Title: Danio rerio gpm6ba DMgamma1

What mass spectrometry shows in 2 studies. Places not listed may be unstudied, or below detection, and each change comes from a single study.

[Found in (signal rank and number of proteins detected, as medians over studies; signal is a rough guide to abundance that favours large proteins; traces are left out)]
- telencephalon; rank 130 of 700 (1 study)
- tectum and habenula; rank 190 of 720 (1 study)
- eye; rank 1300 of 2700 (1 study)